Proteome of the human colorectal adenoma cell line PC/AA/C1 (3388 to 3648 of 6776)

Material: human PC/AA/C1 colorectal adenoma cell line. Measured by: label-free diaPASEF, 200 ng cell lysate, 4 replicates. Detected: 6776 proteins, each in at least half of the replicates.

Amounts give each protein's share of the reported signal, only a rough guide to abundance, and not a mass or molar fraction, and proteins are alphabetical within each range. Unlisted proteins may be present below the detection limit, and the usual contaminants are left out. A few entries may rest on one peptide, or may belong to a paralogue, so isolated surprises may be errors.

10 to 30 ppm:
ACE; ACOT1; ACOX1; ACSL4; ADAT2; ADK; AKR7A2; ANK3; ANKRD17; ANKRD49; APBB2; ARFGAP2; ARHGAP1; ARHGAP17; ARHGEF2; ASL; ATXN1; AUP1; B3GALT5; BABAM2; BCKDHB; BCL2L11; BECN1; BICRA; BPNT2; CAD.
CAPN2; CASP3; CAVIN2; CBFA2T2; CCDC126; CCDC91; CDC34; CDC42SE2; CDK9; CDR2; CDX2; CERS6; CGREF1; CHD4; CHORDC1; CIAO1; CKB; COL1A1; COL1A2; COPA; CRACD; CTNNA2; CTNNBL1; CTSV; CXorf38; DCAF7.
DCAF8; DCDC1; DDB1; DHODH; DIS3; DNAH10; DNAH12; DNAJB2; DNAJC12; DNAJC17; DNAJC2; DOCK9; DPP9; DRG1; EBP; EDC4; EDEM2; EEPD1; EHMT2; EIF1; EIF5B; EPB41L3; EXOSC4; EXOSC8; F8A1; FAM168A.
FAM83B; FAM83H; FERMT1; FLAD1; FLVCR1; FOXK2; FTL; FYCO1; FZD6; GCN1; GDE1; GGACT; GNPDA1; GOLGA7; GPATCH11; GPC4; GTF2F2; HACL1; HIP1R; HSD17B8; HUWE1; IDH3G; IFT20; IFT74; IGFBP4; IL4R.
INAVA; INF2; INTS12; ISOC1; ITGA1; ITGB7; ITPKC; IYD; KHDC4; KPNA6; LCOR; LENG1; LGALS9; LIMCH1; LMAN2L; LONP1; LRFN4; LYPLAL1; LYSMD1; LYSMD3; MAPRE3; MCOLN1; MEF2D; METTL3; MLLT1; MMTAG2.
MPZL2; MRPL35; MRPL9; MRPS9; MRTFB; MUC1; MYEF2; NAA30; NAGPA; NBDY; NDUFB6; NFIB; NGDN; NHSL1; NME6; NR2C2AP; NRAP; NSMCE2; NUDCD3; NUDT15; NUP37; ORMDL2/ORMDL1; OTUD6B; P4HA2; PAPOLA; PCCB.
PDE12; PDF; PHC3; PIK3IP1; PITPNB; PKN2; PMVK; PNP; POLR1A; POP7; PPIC; PRKCZ; PRMT1; PRPF4; PRRC2B; PSMB3; PSMB9; PTPN11; PTPN18; PTPRE; PTPRH; RAB29; RAB30; RAB4B; RALYL; RANBP10.
RBM22; RDX; RHEB; RHOF; RMI2; RPS6KA3; S100PBP; SAMHD1; SCAMP1; SCAP; SCD; SCFD1; SDCCAG8; SEC23IP; SEPHS2; SERINC3; SH3BP1; SIRPA; SLAIN2; SLC12A9; SLC16A3; SLC26A6; SLC38A2; SLC67A1; SLC9A1; SMARCD2.
SMG7; SMTN; SNTB1; SNX11; SNX16; SNX2; SOX13; SPRED1; SRP68; SRPK1; STK4; STT3A; SUCO; SULF2; SUOX; SWAP70; SYNPO; SZRD1; TAF9B; TBC1D12; TCEAL1; THOP1; TIPRL; TLE3; TMC5; TMCO3.
TMLHE; TRABD; TRIM44; TYMP; UBE2Q1; UGT1A10; UTP14A; UTRN; VAMP7; VEGFA; VPS72; WARS1; WDR44; WSB2; WWTR1; YIPF3; YIPF6; YRDC; YTHDF3; ZC3H10; ZFPL1; ZHX2; ZMYM3; ZNF148; ZNF24; ZNF524.
ZNF581.